# PA4489 (Alpha-2-macroglobulin homolog), Pseudomonas aeruginosa

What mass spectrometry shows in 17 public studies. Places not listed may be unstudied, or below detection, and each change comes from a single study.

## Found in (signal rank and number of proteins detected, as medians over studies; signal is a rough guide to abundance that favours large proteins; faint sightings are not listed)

cultured cells (Pseudomonas aeruginosa with Pseudomonas phage WCHPA-P1) [rank 580 of 3400 (1 study)]
cultured cells (Pseudomonas aeruginosa with Pseudomonas phage phiKZ) [rank 700 of 3000 (2 studies, 290 to 1100)]
cultured cells [rank 640 of 2300 (13 studies, middle half 280 to 900)]
intracellular in epithelial cells (Pseudomonas aeruginosa with Homo sapiens) [rank 1400 of 4200 (1 study)]

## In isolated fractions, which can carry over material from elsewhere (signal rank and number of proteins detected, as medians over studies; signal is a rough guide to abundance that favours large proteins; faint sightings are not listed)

cultured cells, extracellular vesicles [rank 66 of 1200 (1 study)]
cultured cells, membranes [rank 290 of 2000 (2 studies, 42 to 530)]

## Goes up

carbenicillin (4 h) vs untreated 4 h control — Pseudomonas aeruginosa clinical isolate LESB58 grown in cation-adjusted Mueller-Hinton broth — 6.2-fold (n=4)
carbenicillin (4 h) vs untreated 4 h control — Pseudomonas aeruginosa clinical isolate LESlike1 grown in cation-adjusted Mueller-Hinton broth — 7.9-fold (n=4)